# Plasma membrane-enriched proteome of human SK-N-AS neuroblastoma cells (1 to 207 of 4359)

SK-N-AS is a human neuroblastoma cell line without MYCN amplification. Membranes were isolated from homogenised cells by sucrose density-gradient ultracentrifugation to enrich the plasma membrane before label-free mass spectrometry. The study surveyed surface proteins as potential immunotherapy targets.

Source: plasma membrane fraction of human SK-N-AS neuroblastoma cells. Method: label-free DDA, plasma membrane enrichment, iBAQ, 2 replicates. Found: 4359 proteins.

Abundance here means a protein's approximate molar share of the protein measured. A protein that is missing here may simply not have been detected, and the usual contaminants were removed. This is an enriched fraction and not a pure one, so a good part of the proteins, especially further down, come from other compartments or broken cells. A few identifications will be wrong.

1. ANXA2/ANXA2P2 (Annexin A2)	4.2%, usual location: secreted and extracellular space
2. ACTG1 (Actin, cytoplasmic 2)	2.8%, usual location: cytoplasm and cytoskeleton
3. S100A10 (Protein S100-A10)	2.8%
4. THY1 (Thy-1 membrane glycoprotein)	1.1%, usual location: cell membrane
5. HSPA5 (Endoplasmic reticulum chaperone BiP)	1.1%, usual location: endoplasmic reticulum and melanosome
6. PHB1 (Prohibitin 1)	0.96%, usual location: mitochondrion and nucleus
7. ANXA1 (Annexin A1)	0.86%, usual location: nucleus and cytoplasm
8. RAB7A (Ras-related protein Rab-7a)	0.8%, usual location: cytoplasmic vesicle and phagosome membrane
9. SLC25A6 (ADP/ATP translocase 3)	0.76%, usual location: mitochondrion and membrane
10. GNAI2 (Guanine nucleotide-binding protein G(i) subunit alpha-2)	0.7%, usual location: cytoplasm and cytoskeleton
11. NDUFA5 (NADH dehydrogenase [ubiquinone] 1 alpha subcomplex subunit 5)	0.7%, usual location: mitochondrion
12. ATP5F1B (ATP synthase F(1) complex subunit beta, mitochondrial)	0.66%, usual location: mitochondrion
13. VDAC1 (Non-selective voltage-gated ion channel VDAC1)	0.64%, usual location: mitochondrion and cell membrane
14. H3C1/H3-4 (Histone H3.1)	0.62%, usual location: nucleus and chromosome
15. RPS27A/UBB/UBC (Ubiquitin-ribosomal protein eS31 fusion protein)	0.6%, usual location: cytoplasm and nucleus
16. GNG2 (Guanine nucleotide-binding protein G(I)/G(S)/G(O) subunit gamma-2)	0.6%, usual location: cell membrane
17. ATP1A1 (Sodium/potassium-transporting ATPase subunit alpha-1)	0.58%, usual location: cell membrane and basolateral cell membrane
18. COX7A2 (Cytochrome c oxidase subunit 7A2, mitochondrial)	0.56%, usual location: mitochondrion
19. ATP1B3 (Sodium/potassium-transporting ATPase subunit beta-3)	0.55%, usual location: apical cell membrane and basolateral cell membrane
20. GNB1 (Guanine nucleotide-binding protein G(I)/G(S)/G(T) subunit beta-1)	0.53%
21. GNG12 (Guanine nucleotide-binding protein G(I)/G(S)/G(O) subunit gamma-12)	0.53%, usual location: cell membrane
22. PPIB (Peptidyl-prolyl cis-trans isomerase B)	0.51%, usual location: virion and endoplasmic reticulum
23. TUBA1B (Tubulin alpha-1B chain)	0.5%, usual location: cytoplasm and cytoskeleton
24. GAPDH (Glyceraldehyde-3-phosphate dehydrogenase)	0.5%, usual location: cytoplasm and cytosol
25. PHB2 (Prohibitin-2)	0.5%, usual location: mitochondrion and cytoplasm
26. S100A11 (Protein S100-A11)	0.48%, usual location: cytoplasm and nucleus
27. CANX (Calnexin)	0.48%, usual location: endoplasmic reticulum and mitochondrion
28. H2AC7/H2AC14/H2AC12/… (Histone H2A type 1-D)	0.48%, usual location: nucleus and chromosome
29. H4C1 (Histone H4)	0.46%, usual location: nucleus and chromosome
30. ATP5F1A (ATP synthase F(1) complex subunit alpha, mitochondrial)	0.46%, usual location: mitochondrion and cell membrane
31. BSG (Basigin)	0.43%, usual location: melanosome and cell membrane
32. CALM3/CALM2/CALM1 (Calmodulin-3)	0.41%, usual location: cytoplasm and cytoskeleton
33. HSP90B1 (Endoplasmin)	0.41%, usual location: endoplasmic reticulum and sarcoplasmic reticulum lumen
34. TMED10 (Transmembrane emp24 domain-containing protein 10)	0.39%, usual location: endoplasmic reticulum and Golgi
35. VDAC2 (Non-selective voltage-gated ion channel VDAC2)	0.39%, usual location: mitochondrion and membrane
36. LAMTOR5 (Ragulator complex protein LAMTOR5)	0.39%, usual location: lysosome and cytoplasm
37. RAC1 (Ras-related C3 botulinum toxin substrate 1)	0.39%, usual location: cell membrane and melanosome
38. PSAP (Prosaposin)	0.38%, usual location: lysosome and secreted
39. IFITM3 (Interferon-induced transmembrane protein 3)	0.38%, usual location: cell membrane and late endosome membrane
40. GNB2 (Guanine nucleotide-binding protein G(I)/G(S)/G(T) subunit beta-2)	0.37%, usual location: cytoplasm and perinuclear region
41. HSPD1 (60 kDa heat shock protein, mitochondrial)	0.36%, usual location: mitochondrion
42. RAB5C (Ras-related protein Rab-5C)	0.36%, usual location: cell membrane and early endosome membrane
43. LAMTOR1 (Ragulator complex protein LAMTOR1)	0.35%, usual location: lysosome and late endosome membrane
44. MEST (Mesoderm-specific transcript homolog protein)	0.34%, usual location: endoplasmic reticulum
45. ANXA6 (Annexin A6)	0.34%, usual location: cytoplasm and melanosome
46. RHOA/RHOC (Transforming protein RhoA)	0.33%, usual location: cell membrane and cytoplasm
47. SERPINH1 (Serpin H1)	0.31%, usual location: endoplasmic reticulum
48. LAMTOR3 (Ragulator complex protein LAMTOR3)	0.31%, usual location: late endosome membrane
49. STOML2 (Stomatin-like protein 2, mitochondrial)	0.31%, usual location: cell membrane and mitochondrion
50. RPL7A (Large ribosomal subunit protein eL8)	0.31%, usual location: cytoplasm
51. UQCRC2 (Cytochrome b-c1 complex subunit 2, mitochondrial)	0.3%, usual location: mitochondrion
52. LAMTOR4 (Ragulator complex protein LAMTOR4)	0.3%, usual location: lysosome
53. ANXA5 (Annexin A5)	0.3%
54. HSP90AB1 (Heat shock protein HSP 90-beta)	0.3%, usual location: cytoplasm and melanosome
55. SLC25A5 (ADP/ATP translocase 2)	0.3%, usual location: mitochondrion and membrane
56. SLC1A5 (Neutral amino acid transporter B(0))	0.3%, usual location: cell membrane and melanosome
57. BST2 (Bone marrow stromal antigen 2)	0.3%, usual location: Golgi and cell membrane
58. CALU (Calumenin)	0.28%, usual location: endoplasmic reticulum and Golgi
59. SCAMP3 (Secretory carrier-associated membrane protein 3)	0.28%, usual location: membrane
60. HSPA8 (Heat shock cognate 71 kDa protein)	0.28%, usual location: cytoplasm and melanosome
61. CALR (Calreticulin)	0.28%, usual location: endoplasmic reticulum and cytoplasm
62. RPL4 (Large ribosomal subunit protein uL4)	0.28%, usual location: cytoplasm
63. PDIA6 (Protein disulfide-isomerase A6)	0.27%, usual location: endoplasmic reticulum and cell membrane
64. ARL6IP5 (PRA1 family protein 3)	0.27%, usual location: endoplasmic reticulum and cell membrane
65. SCARB2 (Lysosome membrane protein 2)	0.27%, usual location: lysosome
66. RPN2 (Dolichyl-diphosphooligosaccharide--protein glycosyltransferase subunit 2)	0.26%, usual location: endoplasmic reticulum
67. PPIA (Peptidyl-prolyl cis-trans isomerase A)	0.26%, usual location: cytoplasm and secreted
68. CD81 (CD81 antigen)	0.25%, usual location: cell membrane and basolateral cell membrane
69. RAP1B/RAP1BL (Ras-related protein Rap-1b)	0.25%, usual location: cell membrane and cytoplasm
70. FIS1 (Mitochondrial fission 1 protein)	0.25%, usual location: mitochondrion and peroxisome
71. RPL36 (Large ribosomal subunit protein eL36)	0.25%, usual location: cytoplasm and cytosol
72. PDIA3 (Protein disulfide-isomerase A3)	0.25%, usual location: endoplasmic reticulum and melanosome
73. TUBB2B (Tubulin beta-2B chain)	0.24%, usual location: cytoplasm and cytoskeleton
74. VAMP3 (Vesicle-associated membrane protein 3)	0.24%, usual location: early endosome membrane and recycling endosome membrane
75. RPLP2 (Large ribosomal subunit protein P2)	0.24%
76. H2BC14/H2BC15/H2BC9/… (Histone H2B type 1-M)	0.24%, usual location: nucleus and chromosome
77. RPL12 (Large ribosomal subunit protein uL11)	0.24%, usual location: cytoplasm
78. COX5A (Cytochrome c oxidase subunit 5A, mitochondrial)	0.24%, usual location: mitochondrion
79. ATP5ME (ATP synthase F(0) complex subunit e, mitochondrial)	0.23%, usual location: mitochondrion
80. ITGB1 (Integrin beta-1)	0.23%, usual location: cell membrane and cell projection
81. PDIA4 (Protein disulfide-isomerase A4)	0.23%, usual location: endoplasmic reticulum and melanosome
82. RALA (Ras-related protein Ral-A)	0.23%, usual location: cell membrane and cleavage furrow
83. TOMM22 (Mitochondrial import receptor subunit TOM22 homolog)	0.23%, usual location: mitochondrion
84. YWHAZ (14-3-3 protein zeta/delta)	0.22%, usual location: cytoplasm and melanosome
85. RAB11A (Ras-related protein Rab-11A)	0.22%, usual location: cell membrane and endosome membrane
86. RPL10A (Large ribosomal subunit protein uL1)	0.22%, usual location: cytoplasm
87. SPCS1 (Signal peptidase complex subunit 1)	0.22%, usual location: endoplasmic reticulum
88. TMED2 (Transmembrane emp24 domain-containing protein 2)	0.22%, usual location: cytoplasmic vesicle membrane and cytoplasmic vesicle
89. TOMM70 (Mitochondrial import receptor subunit TOM70)	0.22%, usual location: mitochondrion
90. LRRC59 (Leucine-rich repeat-containing protein 59)	0.22%, usual location: microsome membrane and endoplasmic reticulum
91. SLC38A2 (Sodium-coupled neutral amino acid symporter 2)	0.21%, usual location: cell membrane
92. NPM1 (Nucleophosmin)	0.21%, usual location: nucleus and nucleolus
93. RPN1 (Dolichyl-diphosphooligosaccharide--protein glycosyltransferase subunit 1)	0.21%, usual location: endoplasmic reticulum and melanosome
94. RAB2A (Ras-related protein Rab-2A)	0.21%, usual location: endoplasmic reticulum and melanosome
95. FAU (Ubiquitin-like FUBI-ribosomal protein eS30 fusion protein)	0.21%, usual location: cytoplasm and nucleus
96. RPL30 (Large ribosomal subunit protein eL30)	0.2%, usual location: cytoplasm
97. GNAS (Guanine nucleotide-binding protein G(s) subunit alpha isoforms XLas)	0.2%, usual location: cell membrane and apical cell membrane
98. EEF1A1/EEF1A1P5 (Elongation factor 1-alpha 1)	0.2%, usual location: cytoplasm and nucleus
99. VIM (Vimentin)	0.2%, usual location: cytoplasm and cytoskeleton
100. MTCH2 (Mitochondrial carrier homolog 2)	0.2%, usual location: mitochondrion
101. CDC42 (Cell division control protein 42 homolog)	0.19%, usual location: cell membrane and cytoplasm
102. YWHAE (14-3-3 protein epsilon)	0.19%, usual location: nucleus and cytoplasm
103. LAMP1 (Lysosome-associated membrane glycoprotein 1)	0.19%, usual location: lysosome and endosome membrane
104. RPL22 (Large ribosomal subunit protein eL22)	0.19%, usual location: cytoplasm
105. SLC25A3 (Solute carrier family 25 member 3)	0.19%, usual location: mitochondrion
106. CYP51A1 (Lanosterol 14-alpha demethylase)	0.19%, usual location: endoplasmic reticulum and microsome membrane
107. TFRC (Transferrin receptor protein 1)	0.19%, usual location: cell membrane and melanosome
108. LGALS1 (Galectin-1)	0.18%, usual location: secreted and extracellular space
109. NUCB1 (Nucleobindin-1)	0.18%, usual location: Golgi and cytoplasm
110. ATP2B1 (Plasma membrane calcium-transporting ATPase 1)	0.18%, usual location: cell membrane and basolateral cell membrane
111. RAB14 (Ras-related protein Rab-14)	0.18%, usual location: recycling endosome and early endosome membrane
112. AHNAK (Neuroblast differentiation-associated protein AHNAK)	0.18%, usual location: nucleus
113. LMAN2 (Vesicular integral-membrane protein VIP36)	0.18%, usual location: endoplasmic reticulum and Golgi
114. ARL8B (ADP-ribosylation factor-like protein 8B)	0.18%, usual location: late endosome membrane and lysosome
115. H1-5 (Histone H1.5)	0.17%, usual location: nucleus and chromosome
116. CYB5R3 (NADH-cytochrome b5 reductase 3)	0.17%, usual location: endoplasmic reticulum and mitochondrion
117. MDH2 (Malate dehydrogenase, mitochondrial)	0.17%, usual location: mitochondrion
118. HSPB1 (Heat shock protein beta-1)	0.17%, usual location: cytoplasm and nucleus
119. EEF1A2 (Elongation factor 1-alpha 2)	0.17%, usual location: endoplasmic reticulum
120. CYB5B (Cytochrome b5 type B)	0.16%, usual location: mitochondrion
121. ATP5MK (ATP synthase F(0) complex subunit k, mitochondrial)	0.16%, usual location: mitochondrion
122. PGAM5 (Serine/threonine-protein phosphatase PGAM5, mitochondrial)	0.16%, usual location: mitochondrion
123. ESYT1 (Extended synaptotagmin-1)	0.16%, usual location: endoplasmic reticulum and cell membrane
124. NDUFS3 (NADH dehydrogenase [ubiquinone] iron-sulfur protein 3, mitochondrial)	0.16%, usual location: mitochondrion
125. RAB35 (Ras-related protein Rab-35)	0.16%, usual location: cell membrane and membrane
126. ATP2A2 (Sarcoplasmic/endoplasmic reticulum calcium ATPase 2)	0.16%, usual location: endoplasmic reticulum and sarcoplasmic reticulum membrane
127. TOMM40 (Mitochondrial import receptor subunit TOM40 homolog)	0.16%, usual location: mitochondrion
128. ATP5PO (ATP synthase peripheral stalk subunit OSCP, mitochondrial)	0.16%, usual location: mitochondrion
129. P4HB (Protein disulfide-isomerase)	0.16%, usual location: endoplasmic reticulum and melanosome
130. RPL7 (Large ribosomal subunit protein uL30)	0.16%, usual location: cytoplasm
131. RPL27A (Large ribosomal subunit protein uL15)	0.16%, usual location: cytoplasm
132. SDCBP (Syntenin-1)	0.15%, usual location: cell junction and focal adhesion
133. RPL13 (Large ribosomal subunit protein eL13)	0.15%, usual location: cytoplasm
134. COX6A1 (Cytochrome c oxidase subunit 6A1, mitochondrial)	0.15%, usual location: mitochondrion
135. CD9 (CD9 antigen)	0.15%, usual location: cell membrane and membrane
136. SFXN1 (Sideroflexin-1)	0.15%, usual location: mitochondrion
137. IMMT (MICOS complex subunit MIC60)	0.15%, usual location: mitochondrion
138. UQCRC1 (Cytochrome b-c1 complex subunit 1, mitochondrial)	0.15%, usual location: mitochondrion
139. UQCRH/UQCRHL (Cytochrome b-c1 complex subunit 6, mitochondrial)	0.14%, usual location: mitochondrion
140. RAB10 (Ras-related protein Rab-10)	0.14%, usual location: cytoplasmic vesicle membrane and Golgi
141. MAOA (Amine oxidase [flavin-containing] A)	0.14%, usual location: mitochondrion
142. CTNNA1 (Catenin alpha-1)	0.14%, usual location: cytoplasm and cytoskeleton
143. SURF4 (Surfeit locus protein 4)	0.14%, usual location: endoplasmic reticulum and Golgi
144. ITGA2 (Integrin alpha-2)	0.14%, usual location: membrane
145. SLC25A13 (Electrogenic aspartate/glutamate antiporter SLC25A13, mitochondrial)	0.14%, usual location: mitochondrion
146. RPL23A (Large ribosomal subunit protein uL23)	0.14%, usual location: cytoplasm and nucleus
147. RPL18 (Large ribosomal subunit protein eL18)	0.14%, usual location: cytoplasm and cytosol
148. SLC30A1 (Proton-coupled zinc antiporter SLC30A1)	0.14%, usual location: cell membrane and basolateral cell membrane
149. TM9SF2 (Transmembrane 9 superfamily member 2)	0.14%, usual location: endosome membrane and Golgi
150. NDUFS2 (NADH dehydrogenase [ubiquinone] iron-sulfur protein 2, mitochondrial)	0.13%, usual location: mitochondrion
151. ATP6V1G1 (V-type proton ATPase subunit G 1)	0.13%, usual location: apical cell membrane
152. ATP5F1C (ATP synthase F(1) complex subunit gamma, mitochondrial)	0.13%, usual location: mitochondrion
153. FLOT1 (Flotillin-1)	0.13%, usual location: cell membrane and endosome
154. SLC25A1 (Tricarboxylate transport protein, mitochondrial)	0.13%, usual location: mitochondrion
155. GALNT2 (Polypeptide N-acetylgalactosaminyltransferase 2)	0.13%, usual location: Golgi and secreted
156. TM9SF3 (Transmembrane 9 superfamily member 3)	0.13%, usual location: membrane
157. RPL21 (Large ribosomal subunit protein eL21)	0.13%, usual location: cytoplasm and cytosol
158. PTRH2 (Peptidyl-tRNA hydrolase 2, mitochondrial)	0.12%, usual location: mitochondrion
159. COX6B1 (Cytochrome c oxidase subunit 6B1)	0.12%, usual location: mitochondrion
160. DAD1 (Dolichyl-diphosphooligosaccharide--protein glycosyltransferase subunit DAD1)	0.12%, usual location: endoplasmic reticulum
161. NDUFB9 (NADH dehydrogenase [ubiquinone] 1 beta subcomplex subunit 9)	0.12%, usual location: mitochondrion
162. RAB1A (Ras-related protein Rab-1A)	0.12%, usual location: Golgi and endoplasmic reticulum
163. GNA11 (Guanine nucleotide-binding protein subunit alpha-11)	0.12%, usual location: cell membrane and cytoplasm
164. TMED7 (Transmembrane emp24 domain-containing protein 7)	0.12%, usual location: endoplasmic reticulum and Golgi
165. UQCRB (Cytochrome b-c1 complex subunit 7)	0.12%, usual location: mitochondrion
166. ATP5PD (ATP synthase peripheral stalk subunit d, mitochondrial)	0.12%, usual location: mitochondrion
167. RPL27 (Large ribosomal subunit protein eL27)	0.12%, usual location: cytoplasm and cytosol
168. PGRMC1 (Membrane-associated progesterone receptor component 1)	0.11%, usual location: microsome membrane and smooth endoplasmic reticulum membrane
169. PKM (Pyruvate kinase PKM)	0.11%, usual location: cytoplasm and nucleus
170. SLC16A1 (Monocarboxylate transporter 1)	0.11%, usual location: cell membrane and basolateral cell membrane
171. SDHA (Succinate dehydrogenase [ubiquinone] flavoprotein subunit, mitochondrial)	0.11%, usual location: mitochondrion
172. RPS8 (Small ribosomal subunit protein eS8)	0.11%, usual location: cytoplasm and membrane
173. RAB2B (Ras-related protein Rab-2B)	0.11%, usual location: cell membrane and endoplasmic reticulum
174. TMEM109 (Voltage-gated monoatomic cation channel TMEM109)	0.11%, usual location: nucleus and endoplasmic reticulum
175. CFL1 (Cofilin-1)	0.11%, usual location: nucleus and cytoplasm
176. RPL11 (Large ribosomal subunit protein uL5)	0.11%, usual location: nucleus and nucleolus
177. RPL10 (Large ribosomal subunit protein uL16)	0.11%, usual location: cytoplasm
178. NDUFS4 (NADH dehydrogenase [ubiquinone] iron-sulfur protein 4, mitochondrial)	0.11%, usual location: mitochondrion
179. PRKCSH (Glucosidase 2 subunit beta)	0.11%, usual location: endoplasmic reticulum
180. MTX2 (Metaxin-2)	0.11%, usual location: mitochondrion
181. PPP1CA (Serine/threonine-protein phosphatase PP1-alpha catalytic subunit)	0.11%, usual location: cytoplasm and nucleus
182. RAB18 (Ras-related protein Rab-18)	0.11%, usual location: endoplasmic reticulum and Golgi
183. TMED4 (Transmembrane emp24 domain-containing protein 4)	0.11%, usual location: endoplasmic reticulum
184. YWHAG (14-3-3 protein gamma)	0.11%, usual location: cytoplasm and cytosol
185. NDUFS5 (NADH dehydrogenase [ubiquinone] iron-sulfur protein 5)	0.11%, usual location: mitochondrion
186. RPS19 (Small ribosomal subunit protein eS19)	0.11%, usual location: cytoplasm and nucleus
187. SDHC (Succinate dehydrogenase cytochrome b560 subunit, mitochondrial)	0.11%, usual location: mitochondrion
188. RPLP0/RPLP0P6 (Large ribosomal subunit protein uL10)	0.11%, usual location: nucleus and cytoplasm
189. SNAP23 (Synaptosomal-associated protein 23)	0.11%, usual location: cell membrane and synapse
190. CISD2 (CDGSH iron-sulfur domain-containing protein 2)	0.11%, usual location: endoplasmic reticulum and mitochondrion
191. RPS20 (Small ribosomal subunit protein uS10)	0.11%, usual location: cytoplasm
192. NDUFB4 (NADH dehydrogenase [ubiquinone] 1 beta subcomplex subunit 4)	0.1%, usual location: mitochondrion
193. TMEM192 (Transmembrane protein 192)	0.1%, usual location: lysosome and late endosome
194. PTTG1IP (Pituitary tumor-transforming gene 1 protein-interacting protein)	0.1%, usual location: membrane and cytoplasm
195. ATP5MF (ATP synthase F(0) complex subunit f, mitochondrial)	0.1%, usual location: mitochondrion
196. CYC1 (Cytochrome c1, heme protein, mitochondrial)	0.1%, usual location: mitochondrion
197. STX12 (Syntaxin-12)	0.1%, usual location: endosome membrane and Golgi
198. NDUFA13 (NADH dehydrogenase [ubiquinone] 1 alpha subcomplex subunit 13)	0.1%, usual location: mitochondrion and nucleus
199. GNB4 (Guanine nucleotide-binding protein subunit beta-4)	0.1%
200. ATP2B4 (Plasma membrane calcium-transporting ATPase 4)	0.1%, usual location: cell membrane and cell projection
201. GNA13 (Guanine nucleotide-binding protein subunit alpha-13)	0.1%, usual location: cell membrane and melanosome
202. FDFT1 (Squalene synthase)	0.1%, usual location: endoplasmic reticulum
203. RPS13 (Small ribosomal subunit protein uS15)	0.1%, usual location: cytoplasm and nucleus
204. FAM162A (Protein FAM162A)	0.1%, usual location: mitochondrion
205. CD44 (CD44 antigen)	0.1%, usual location: cell membrane and cell projection
206. M6PR (Cation-dependent mannose-6-phosphate receptor)	0.1%, usual location: lysosome
207. NDUFS1 (NADH-ubiquinone oxidoreductase 75 kDa subunit, mitochondrial)	0.1%, usual location: mitochondrion

Annexin A2 and its binding partner S100A10 lead the list, with annexin A1, S100A11, THY1, SERPINH1 and IFITM3 also prominent; these are more typical of adherent, mesenchymal-like cells than of neuronal-type neuroblastoma. Mitochondrial proteins such as ATP synthase subunits, VDAC1 and prohibitins are also abundant, so the fraction is enriched rather than pure.